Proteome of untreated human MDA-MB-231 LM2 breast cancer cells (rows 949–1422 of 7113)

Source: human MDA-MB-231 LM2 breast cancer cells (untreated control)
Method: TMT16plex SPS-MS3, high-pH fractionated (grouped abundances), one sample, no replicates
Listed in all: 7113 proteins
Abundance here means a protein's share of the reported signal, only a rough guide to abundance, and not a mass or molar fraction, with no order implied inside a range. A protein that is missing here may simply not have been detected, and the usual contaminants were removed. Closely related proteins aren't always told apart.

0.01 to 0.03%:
Epididymis secretory sperm binding protein (A0A384MEE7); Epididymis secretory sperm binding protein (A0A384MTQ5); L-aminoadipate-semialdehyde dehydrogenase-phosphopantetheinyl transferase (AASDHPPT); ATP-binding cassette sub-family D member 3 (ABCD3); ATP-binding cassette sub-family E member 1 (ABCE1); ATP-binding cassette sub-family F member 3 (ABCF3); Active breakpoint cluster region-related protein (ABR); Arf-GAP with coiled-coil, ANK repeat and PH domain-containing protein 2 (ACAP2); Acetyl-CoA acetyltransferase, mitochondrial (ACAT1); Acetyl-CoA acetyltransferase, cytosolic (ACAT2); Aconitate hydratase, mitochondrial (ACO2); cDNA, FLJ95462, highly similar to Homo sapiens fatty-acid-Coenzyme A ligase, long-chain 3 (FACL3),mRNA (ACSL3); Long-chain-fatty-acid--CoA ligase 5 (ACSL5); Actin-related protein 10 (ACTR10); Actin-related protein 2 (ACTR2); ARP3 actin-related protein 3 homolog (Yeast), isoform CRA_a (ACTR3); Disintegrin and metalloproteinase domain-containing protein 9 (ADAM9); S-(hydroxymethyl)glutathione dehydrogenase (ADH5); Adenylosuccinate lyase (ADSL); AFAP1L2; Amylo-1, 6-glucosidase, 4-alpha-glucanotransferase (Glycogen debranching enzyme, glycogen storage disease type III), isoform CRA_b (AGL); Protein argonaute-2 (AGO2); Adenosylhomocysteinase (AHCYL1); Activator of 90 kDa heat shock protein ATPase homolog 1 (AHSA1); Aminoacyl tRNA synthase complex-interacting multifunctional protein 1 (AIMP1).
JTV1 gene, isoform CRA_a (AIMP2); Peptidylprolyl isomerase (AIP); Adenylate kinase isoenzyme 1 (AK1); Adenylate kinase 2, mitochondrial (AK2); RAC-alpha serine/threonine-protein kinase (AKT1); CD166 antigen (ALCAM); Ankyrin 2, neuronal, isoform CRA_a (ANK2); Ankyrin repeat and KH domain-containing protein 1 (ANKHD1); Ankyrin repeat domain-containing protein 50 (ANKRD50); Annexin (ANXA7); Apoptotic protease-activating factor 1 (APAF1); Amyloid beta precursor like protein 2 (APLP2); DCC-interacting protein 13-alpha (APPL1); Rho GTPase-activating protein 1 (ARHGAP1); ARHGAP12 protein (ARHGAP12); Rho GTPase activating protein (ARHGAP18); ARHGAP35 (ARHGAP35); Rho GTPase-activating protein 5 (ARHGAP5); Rho guanine nucleotide exchange factor 10 (ARHGEF10); ARHGEF18 (ARHGEF18); ARHGEF28 (ARHGEF28); AT rich interactive domain 4B (RBP1-like), isoform CRA_d (ARID4B); Actin-related protein 2/3 complex subunit (ARPC1A); Atlastin-3 (ATL3); Cation-transporting ATPase (ATP13A1).
Plasma membrane calcium-transporting ATPase 1 (ATP2B1); V-type proton ATPase subunit H (ATP6V1H); Ataxin-10 (ATXN10); Ataxin-2 (ATXN2); Ataxin-2-like protein (ATXN2L); 5-azacytidine induced 1 (AZI1); BAR/IMD domain-containing adapter protein 2 (BAIAP2); Tyrosine-protein kinase BAZ1B (BAZ1B); Bromodomain adjacent to zinc finger domain protein 2A (BAZ2A); B-cell receptor-associated protein 31 (BCAP31); Bridging integrator 1, isoform CRA_c (BIN1); Ribosome biogenesis protein BOP1 (BOP1); Epididymis luminal protein 20 (BPNT1); TATA-binding protein-associated factor 172 (BTAF1); Transcription factor BTF3 (BTF3); Basic leucine zipper and W2 domains 2, isoform CRA_a (BZW2); Protein Njmu-R1 (C17orf75); Calcium-binding and coiled-coil domain-containing protein 2 (CALCOCO2); Calcium/calmodulin-dependent protein kinase I, isoform CRA_a (CAMK1); Calmodulin-regulated spectrin-associated protein 2 (CAMSAP2); Coiled-coil domain-containing protein 93 (CCDC93); CDC37 cell division cycle 37 homolog (S. cerevisiae), isoform CRA_a (CDC37); Cell division control protein 42 homolog (CDC42); Cyclin-dependent kinase 11B (CDK11B); Centrosomal protein of 97 kDa (CEP97).
Chromatin assembly factor 1 subunit A (CHAF1A); Chromosome alignment-maintaining phosphoprotein 1 (CHAMP1); Chromodomain-helicase-DNA-binding protein 8 (CHD8); Cysteine and histidine-rich domain (CHORD)-containing 1, isoform CRA_c (CHORDC1); Protein CIP2A (CIP2A); Clathrin interactor 1 isoform 1 (CLINT1); Cap-specific mRNA (nucleoside-2'-O-)-methyltransferase 1 (CMTR1); Calponin 2 (CNN2); Component of oligomeric golgi complex 2, isoform CRA_a (COG2); Collagen alpha-1(VI) chain (COL6A1); Carboxypeptidase D (CPD); Copine III, isoform CRA_a (CPNE3); Cleavage and polyadenylation specificity factor subunit 2 (CPSF2); Cleavage and polyadenylation specificity factor subunit 7 (CPSF7); Tyrosine-protein kinase CSK (CSK); Cleavage stimulation factor subunit 2 tau variant (CSTF2T); Transcriptional repressor CTCF (CTCF); Cullin-2 (CUL2); Cullin-4A (CUL4A); Homeobox protein cut-like 1 (CUX1); DDB1- and CUL4-associated factor 1 (DCAF1); Probable ATP-dependent RNA helicase DDX20 (DDX20); ATP-dependent RNA helicase DDX42 (DDX42); Probable ATP-dependent RNA helicase DDX6 (DDX6); Protein DEK (DEK).
Dihydrofolate reductase (DHFR); Pre-mRNA-splicing factor ATP-dependent RNA helicase PRP16 (DHX38); Endoribonuclease Dicer (DICER1); DIS3-like exonuclease 2 (DIS3L2); H/ACA ribonucleoprotein complex subunit DKC1 (DKC1); Dihydrolipoyl dehydrogenase (DLD); Dynein axonemal assembly factor 5 (DNAAF5); DnaJ homolog subfamily B member 1 (DNAJB1); Deoxynucleotidyltransferase terminal-interacting protein 2 (DNTTIP2); Dedicator of cytokinesis protein 1 (DOCK1); Protein DOP1B (DOP1B); Dipeptidyl peptidase 3 (DPP3); Dipeptidyl peptidase 9 (DPP9); Developmentally-regulated GTP-binding protein 1 (DRG1); Epididymis luminal protein 32 (DSTN); Protein ECT2 (ECT2); Enhancer of mRNA-decapping protein 3 (EDC3); Enhancer of mRNA-decapping protein 4 (EDC4); EF-hand domain family, member D2, isoform CRA_a (EFHD2); Elongation factor-like GTPase 1 (EFL1); EH domain binding protein 1, isoform CRA_a (EHBP1); EH domain-binding protein 1-like protein 1 (EHBP1L1); EH domain-containing protein 4 (EHD4); eIF2AK2 protein (EIF2AK2); Eukaryotic translation initiation factor 2 subunit 3 (EIF2S3).
Eukaryotic translation initiation factor 3 subunit F (EIF3F); Eukaryotic translation initiation factor 3 subunit G (EIF3G); Eukaryotic initiation factor 4A-II (EIF4A2); Eukaryotic translation initiation factor 4E (EIF4E); cDNA FLJ56150, highly similar to Zinc phosphodiesterase ELAC protein 2 (ELAC2); Engulfment and cell motility protein 2 (ELMO2); Echinoderm microtubule-associated protein-like 4 (EML4); E1A-binding protein p400 (EP400); Epidermal growth factor receptor substrate 15 (EPS15); Epidermal growth factor receptor kinase substrate 8-like protein 2 (EPS8L2); ERO1-like protein alpha (ERO1A); Endoplasmic reticulum resident protein 29 (ERP29); S-formylglutathione hydrolase (ESD); Extended synaptotagmin-2 (ESYT2); Exocyst complex component 1, isoform CRA_a (EXOC1); Exocyst complex component 4 (EXOC4); Exocyst complex component 7 (EXOC7); Exocyst complex component 8 (EXOC8); Acyl-CoA 6-desaturase (FADS2); FAS-associated factor 2 (FAF2); Serine protease FAM111A (FAM111A); Constitutive coactivator of peroxisome proliferator-activated receptor gamma (FAM120B); FAM21A protein (FAM21A); Protein FAM50A (FAM50A); FBL protein (FBL).
Peptidyl-prolyl cis-trans isomerase FKBP10 (FKBP10); Peptidylprolyl isomerase (FKBP2); Peptidyl-prolyl cis-trans isomerase FKBP5 (FKBP5); Alpha-ketoglutarate-dependent dioxygenase FTO (FTO); pre-rRNA 2'-O-ribose RNA methyltransferase FTSJ3 (FTSJ3); Fusion (Involved in t(1216) in malignant liposarcoma) (FUS); Rab GDP dissociation inhibitor (GDI1); Trinucleotide repeat containing 15, isoform CRA_a (GIGYF2); Glomulin (GLMN); GDP-mannose 4,6 dehydratase (GMDS); GNAS complex locus isoform 1 (GNAS); Guanine nucleotide-binding protein subunit beta-4 (GNB4); Golgi integral membrane protein 4 (GOLIM4); Golgi-associated PDZ and coiled-coil motif-containing protein (GOPC); G patch domain-containing protein 8 (GPATCH8); Glycerol-3-phosphate dehydrogenase, mitochondrial (GPD2); Glutathione synthetase (GSS); General transcription factor IIF subunit 2 (GTF2F2); Cytoplasmic polyadenylation element-binding protein 1 (H3BNC9); Hepatoma-derived growth factor-related protein 2 (HDGFL2); Probable helicase with zinc finger domain (HELZ); E3 ISG15--protein ligase HERC5 (HERC5); Hepatocyte growth factor-regulated tyrosine kinase substrate (HGS); Porphobilinogen deaminase (HMBS); Heterogeneous nuclear ribonucleoprotein A0 (HNRNPA0).
Heterogeneous nuclear ribonucleoprotein F (HNRNPF); HNRNPLL; Hypoxanthine phosphoribosyltransferase (HPRT1); Estradiol 17-beta-dehydrogenase 11 (HSD17B11); Heat shock 70 kDa protein 14 (HSPA14); Immunoglobulin-binding protein 1 (IGBP1); Insulin-like growth factor 2 mRNA-binding protein 2 (IGF2BP2); Insulin-like growth factor 2 mRNA-binding protein 3 (IGF2BP3); Chondrosarcoma-associated protein 2 (IK); Inhibitor of nuclear factor kappa-B kinase-interacting protein (IKBIP); Inositol monophosphatase 1 (IMPA1); Integrator complex subunit 7 (INTS7); Importin-11 (IPO11); Isochorismatase domain-containing protein 1 (ISOC1); KDEL (Lys-Asp-Glu-Leu) containing 2, isoform CRA_a (KDELC2); Lysine-specific demethylase 5C (KDM5C); KIAA1033 protein (KIAA1033); Uncharacterized protein KIAA1671 (KIAA1671); Kinesin-like protein KIF13B (KIF13B); Kinesin-like protein KIF20A (KIF20A); M-phase phosphoprotein 1, isoform CRA_a (KIF20B); Kinesin-like protein KIF3B (KIF3B); Kinesin-like protein KIFC1 (KIFC1); Histone-lysine N-methyltransferase 2A (KMT2A); Importin subunit alpha-1 (KPNA2).
KRI1; Keratin, type I cytoskeletal 19 (KRT19); Endoribonuclease LACTB2 (LACTB2); Laminin subunit beta-1 (LAMB1); Laminin subunit gamma-1 (LAMC1); LIM and calponin homology domains-containing protein 1 (LIMCH1); Protein ERGIC-53 (LMAN1); Lysophosphatidylcholine acyltransferase 2 (LPCAT2); Lipoma-preferred partner (LPP); Leucine-rich repeat-containing protein 59 (LRRC59); Leucine zipper protein 1, isoform CRA_a (LUZP1); Mitotic spindle assembly checkpoint protein MAD1 (MAD1L1); Protein mago nashi homolog (MAGOH); Alpha-mannosidase 2 (MAN2A1); Dual specificity mitogen-activated protein kinase kinase 1 (MAP2K1); Mitogen-activated protein kinase kinase kinase kinase (MAP4K5); Mitogen-activated protein kinase (MAPK1); Mitogen-activated protein kinase (MAPK14); MAP kinase-activated protein kinase 2 (MAPKAPK2); cDNA FLJ78027, highly similar to Homo sapiens mitogen-activated protein kinase-activated protein kinase 3, mRNA (MAPKAPK3); Myristoylated alanine-rich C-kinase substrate (MARCKS); DNA replication licensing factor MCM7 (MCM7); Mini-chromosome maintenance complex-binding protein (MCMBP); Malignant T-cell-amplified sequence 1 (MCTS1); Mediator of RNA polymerase II transcription subunit 1 (MED1).
N(6)-adenosine-methyltransferase catalytic subunit METTL3 (METTL3); Milk fat globule-EGF factor 8 protein, isoform CRA_a (MFGE8); Protein MMS22-like (MMS22L); Protein MON2 homolog (MON2); Double-strand break repair protein MRE11 (MRE11); mRNA turnover protein 4 homolog (MRTO4); Metastasis-associated protein MTA1 (MTA1); Metastasis associated 1 family, member 2, isoform CRA_a (MTA2); Myotubularin-related protein 1 (MTMR1); Methionine synthase (MTR); Myosin regulatory light chain 12A (MYL12A); Unconventional myosin-Va (MYO5A); N-alpha-acetyltransferase 10 (NAA10); N-alpha-acetyltransferase 25, NatB auxiliary subunit (NAA25); NEDD8-activating enzyme E1 regulatory subunit (NAE1); N-acetylneuraminate-9-phosphate synthase (NANS); cDNA, FLJ79447, highly similar to Nucleosome assembly protein 1-like 4 (NAP1L4); Alpha-soluble NSF attachment protein (NAPA); Asparagine--tRNA ligase, cytoplasmic (NARS1); NBAS subunit of NRZ tethering complex (NBAS); Transformation-related protein 14 (NDRG1); E3 ubiquitin-protein ligase NEDD4 (NEDD4); Serine/threonine-protein kinase Nek9 (NEK9); Negative elongation factor B (NELFB); NHL repeat-containing protein 2 (NHLRC2).
NF-kappaB repressing factor (NKRF); Neurolysin, mitochondrial (NLN); 60S ribosomal export protein NMD3 (NMD3); Glycylpeptide N-tetradecanoyltransferase (NMT1); cDNA FLJ14222 fis, clone NT2RP3003992, highly similar to Nucleolar complex protein 2 homolog (NOC2L); Nucleolar protein 58 (NOP58); Sterol-4-alpha-carboxylate 3-dehydrogenase, decarboxylating (NSDHL); cDNA FLJ36526 fis, clone TRACH2003347, highly similar to NSFL1 cofactor p47 (NSFL1C); Nucleobindin-2 (NUCB2); Nuclear ubiquitous casein and cyclin-dependent kinase substrate 1 (NUCKS1); cDNA, FLJ93125, highly similar to Homo sapiens cleavage and polyadenylation specific factor 5, 25 kDa(CPSF5), mRNA (NUDT21); Kinetochore protein Nuf2 (NUF2); FMR1-interacting protein NUFIP2 (NUFIP2); Nuclear pore complex protein Nup85 (NUP85); Inositol polyphosphate 5-phosphatase OCRL (OCRL); Protein OS-9 (OS9); Oxysterol-binding protein-related protein 8 (OSBPL8); Polyadenylate-binding protein (PABPC4); Paf1, RNA polymerase II associated factor, homolog (S. cerevisiae), isoform CRA_a (PAF1); Platelet-activating factor acetylhydrolase IB subunit beta (PAFAH1B1); 4'-phosphopantetheine phosphatase (PANK4); Alpha-parvin (PARVA); Epididymis luminal protein 164 (PBK); Pyruvate carboxylase, mitochondrial (PC); Pyridoxal-dependent decarboxylase domain-containing protein 1 (PDXDC1).
Epididymis secretory protein Li 34 (PEBP1); ATP-dependent 6-phosphofructokinase, muscle type (PFKM); Phosphorylated adapter RNA export protein (PHAX); PHD finger protein 6 (PHF6); Pleckstrin homology-like domain family B member 2 (PHLDB2); cDNA FLJ75056, highly similar to Homo sapiens phosphatidylinositol binding clathrin assembly protein (PICALM), mRNA (PICALM); cDNA, FLJ94957, highly similar to Homo sapiens phosphoinositide-3-kinase, regulatory subunit 4, p150 (PIK3R4), mRNA (PIK3R4); Serine/threonine-protein kinase N1 (PKN1); 1-phosphatidylinositol 4,5-bisphosphate phosphodiesterase gamma-1 (PLCG1); Procollagen-lysine,2-oxoglutarate 5-dioxygenase 2 (PLOD2); Multifunctional procollagen lysine hydroxylase and glycosyltransferase LH3 (PLOD3); Podocalyxin (PODXL); Polymerase delta-interacting protein 3 (POLDIP3); Processing of 1, ribonuclease P/MRP subunit (S. cerevisiae) (POP1); Uncharacterized protein (POR); Peptidyl-prolyl cis-trans isomerase (PPIB); Protein phosphatase methylesterase 1 (PPME1); Serine/threonine-protein phosphatase (PPP3CA); Serine/threonine-protein phosphatase 4 regulatory subunit 1 (PPP4R1); Serine/threonine-protein phosphatase 4 regulatory subunit 2 (PPP4R2); Serine/threonine-protein phosphatase 4 regulatory subunit 3A (PPP4R3A); Inactive tyrosine-protein kinase PRAG1 (PRAG1); Thioredoxin-dependent peroxide reductase, mitochondrial (PRDX3); DNA primase large subunit (PRIM2); 5'-AMP-activated protein kinase catalytic subunit alpha-1 (PRKAA1).
cAMP-dependent protein kinase type I-alpha regulatory subunit (PRKAR1A); cDNA FLJ59211, highly similar to Glucosidase 2 subunit beta (PRKCSH); Ribose-phosphate pyrophosphokinase 1 (PRPS1); Protein PRRC2B (PRRC2B); Prosaposin (PSAP); Proteasome subunit alpha type-2 (PSMA2); Proteasome subunit alpha type (PSMA5); Proteasome subunit alpha type (PSMA7); Proteasome subunit beta (PSMB7); 26S proteasome non-ATPase regulatory subunit 14 (PSMD14); 26S proteasome non-ATPase regulatory subunit 4 (PSMD4); cDNA FLJ76282, highly similar to Homo sapiens proteasome (prosome, macropain) 26S subunit, non-ATPase, 5 (PSMD5), mRNA (PSMD5); 26S proteasome non-ATPase regulatory subunit 7 (PSMD7); Proteasome activator complex subunit 4 (PSME4); Paraspeckle component 1 (PSPC1); Prostaglandin E synthase 2 (PTGES2); Focal adhesion kinase 1 (PTK2); Inactive tyrosine-protein kinase 7 (PTK7); cDNA FLJ46788 fis, clone TRACH3028855, highly similar to Pseudouridylate synthase 7 homolog (PUS7); Uncharacterized protein (PWP2); Peroxidasin homolog (PXDN); Paxillin (PXN); Ras-related protein Rab-11B (RAB11B); Ras-related protein Rab-35 (RAB35); UV excision repair protein RAD23 homolog B (RAD23B).
Rap guanine nucleotide exchange factor 6 (RAPGEF6); Ras GTPase-activating protein nGAP (RASAL2); Ribonucleoprotein PTB-binding 1 (RAVER1); Histone-binding protein RBBP4 (RBBP4); RNA-binding protein 15 (RBM15); RNA binding motif protein 17, isoform CRA_a (RBM17); RNA-binding protein 25 (RBM25); RNA-binding protein 39 (RBM39); Regulator of chromosome condensation 1 isoform 3 (RCC1); Reticulocalbin-2 (RCN2); Radixin (RDX); ATP-dependent DNA helicase Q1 (RECQL); Antiviral innate immune response receptor RIG-I (RIGI); Receptor-interacting serine/threonine-protein kinase 1 (RIPK1); Regulator of microtubule dynamics protein 1 (RMDN1); RNA-binding protein RO60 (RO60); Large ribosomal subunit protein uL11 (RPL12); 60S ribosomal protein L18a (RPL18A); Ribosomal protein L30, isoform CRA_b (RPL30); Large ribosomal subunit protein eL8 (RPL7A); Large ribosomal subunit protein P2 (RPLP2); Small ribosomal subunit protein uS15 (RPS13); Ribosomal protein S23, isoform CRA_a (RPS23); 40S ribosomal protein S24 (RPS24); Ribosomal protein S6 kinase alpha-3 (RPS6KA3).
40S ribosomal protein S9 (RPS9); RRP12-like protein (RRP12); SUMO-1 activating enzyme subunit 1, isoform CRA_b (SAE1); Serine--tRNA ligase, cytoplasmic (SARS); cDNA FLJ56906, highly similar to RNA-binding protein 16 (SCAF8); Protein scribble homolog (SCRIB); Protein SDA1 homolog (SDAD1); Protein SEC13 homolog (SEC13); Protein transport protein Sec23B (SEC23B); Protein transport protein Sec24B (SEC24B); cDNA FLJ10528 fis, clone NT2RP2000943, highly similar to Protein transport protein Sec24D (SEC24D); SEC63-like (S. cerevisiae) (SEC63); Serpin B6 (SERPINB6); Serpin B9 (SERPINB9); Actin-histidine N-methyltransferase (SETD3); Splicing factor 1 (SF1); 14-3-3 protein sigma (SFN); Small glutamine-rich tetratricopeptide repeat-containing protein alpha (SGTA); cDNA FLJ77256, highly similar to Homo sapiens SH3-domain binding protein 4 (SH3BP4), mRNA (SH3BP4); cDNA FLJ78530, highly similar to Homo sapiens SHC SH2-domain binding protein 1 (SHCBP1), mRNA (SHCBP1); Serine hydroxymethyltransferase, mitochondrial (SHMT2); Sarcolemmal membrane-associated protein (SLMAP); SAFB-like transcription modulator (SLTM); SWI/SNF-related matrix-associated actin-dependent regulator of chromatin subfamily A containing DEAD/H box 1 (SMARCAD1); Small nuclear ribonucleoprotein Sm D3 (SNRPD3).
SNW domain-containing protein 1 (SNW1); Sorting nexin (SNX6); Sperm associated antigen 1, isoform CRA_b (SPAG1); cDNA FLJ78740, highly similar to Homo sapiens sperm associated antigen 5 (SPAG5), mRNA (SPAG5); SPATS2-like protein (SPATS2L); Msx2-interacting protein (SPEN); Serine palmitoyltransferase, long chain base subunit 1, isoform CRA_a (SPTLC1); Sequestosome-1 (SQSTM1); SLIT-ROBO Rho GTPase-activating protein 2 (SRGAP2); Spermidine synthase (SRM); Epididymis secretory sperm binding protein (SRSF3); Hsc70-interacting protein (ST13); Signal transducing adapter molecule 1 (STAM); Signal transducer and activator of transcription (STAT6); Syntaxin-binding protein 1 (STXBP1); SURP and G-patch domain-containing protein 1 (SUGP1); Splicing factor, arginine/serine-rich 14, isoform CRA_a (SUGP2); Small ubiquitin-related modifier 2 (SUMO2); TACC2 protein (TACC2); TATA-binding protein-associated factor 2N (TAF15); TAO kinase 1, isoform CRA_a (TAOK1); Serine/threonine-protein kinase TAO3 (TAOK3); TDP43 isoform H (TARDBP); Deoxyribonuclease TATDN1 (TATDN1); Tax1-binding protein 1 (TAX1BP1).
TBC1 domain family member 2A (TBC1D2); TBC1 domain family member 4 (TBC1D4); TBC1 domain family, member 9B (TBC1D9B); Transducin beta-like protein 3 (TBL3); Transcription elongation factor A protein 1 (TCEA1); Transcription elongation regulator 1 (TCERG1); Tyrosyl-DNA phosphodiesterase 1 (TDP1); Tuftelin-interacting protein 11 (TFIP11); tRNA (32-2'-O)-methyltransferase regulator THADA (THADA); Thimet oligopeptidase 1 (THOP1); tRNA (guanine(6)-N(2))-methyltransferase THUMP3 (THUMPD3); TIP41-like protein (TIPRL); Transmembrane protein 2, isoform CRA_b (TMEM2); Uncharacterized protein DKFZp686E1899 (TMOD3); Protein disulfide-isomerase TMX3 (TMX3); Transportin 2 (Importin 3, karyopherin beta 2b), isoform CRA_b (TNPO2); Trinucleotide repeat-containing gene 6B protein (TNRC6B); Tensin-3 (TNS3); Translationally-controlled tumor protein (TPT1); Trafficking protein particle complex subunit 8 (TRAPPC8); Tripartite motif-containing 32, isoform CRA_a (TRIM32); Tripartite motif-containing 33, isoform CRA_a (TRIM33); tRNA methyltransferase 10 homolog C (TRMT10C); tRNA (guanine(27)-N(2))-dimethyltransferase (TRMT1L); tRNA (guanine(37)-N(1))-methyltransferase (TRMT5).
Translin-associated factor X, isoform CRA_c (TSNAX); Pre-rRNA-processing protein TSR1 homolog (TSR1); Tubulin alpha-1A chain (TUBA1A); Tubulin alpha chain (TUBA1C); Gamma-tubulin complex component 3 (TUBGCP3); Twinfilin-2 (TWF2); Thioredoxin-like protein 1 (TXNL1); SUMO-activating enzyme subunit 2 (UBA2); NEDD8-activating enzyme E1 catalytic subunit (UBA3); Ubiquitin-conjugating enzyme E2 K (UBE2K); Epididymis secretory protein Li 71 (UBE2N); Ubiquitin-conjugating enzyme E2 Q1 (UBE2Q1); Ubiquitin-conjugating enzyme E2 T (UBE2T); Ubiquitin conjugation factor E4 B (UBE4B); Ubiquilin-1 (UBQLN1); E3 ubiquitin-protein ligase UBR1 (UBR1); E3 ubiquitin-protein ligase UBR2 (UBR2); Putative E3 ubiquitin-protein ligase UBR7 (UBR7); cDNA FLJ77827, highly similar to Human upstream binding factor (hUBF) (UBTF); UDP-glucose 6-dehydrogenase (UGDH); Ubiquitin carboxyl-terminal hydrolase 14 (USP14); USP19 protein (USP19); Ubiquitin specific peptidase 48 (USP48); U3 small nucleolar RNA-associated protein 4 homolog (UTP4); Vesicle amine transport protein 1 homolog (T californica), isoform CRA_a (VAT1).
Guanine nucleotide exchange factor VAV2 (VAV2); Intermembrane lipid transfer protein VPS13C (VPS13C); Vacuolar protein sorting-associated protein 37B (VPS37B); Vam6/Vps39-like protein (VPS39); Serine/threonine-protein kinase VRK1 (VRK1); WASH complex subunit 5 (WASHC5); cDNA FLJ58174, highly similar to WW domain-binding protein 11 (WBP11); WD repeat and FYVE domain containing 3, isoform CRA_a (WDFY3); Ribosome biogenesis protein WDR12 (WDR12); WD repeat-containing protein 36 (WDR36); WD repeat-containing protein 47 (WDR47); Testicular tissue protein Li 224 (WDR48); Pre-mRNA-splicing factor SYF1 (XAB2); 5'-3' exoribonuclease 1 (XRN1); Tyrosine 3-monooxygenase/tryptophan 5-monooxygenase activation protein, eta polypeptide, isoform CRA_b (YWHAH); 14-3-3 protein theta (YWHAQ); Zinc finger CCCH domain-containing protein 14 (ZC3H14); Zinc finger CCCH domain-containing protein 15 (ZC3H15); Zinc finger CCHC domain-containing protein 8 (ZCCHC8); Zinc finger FYVE domain-containing protein (ZFYVE16); Zinc finger protein 592 (ZNF592); Centromere/kinetochore protein zw10 homolog (ZW10); Zyxin (ZYX); Zinc finger ZZ-type and EF-hand domain-containing protein 1 (ZZEF1).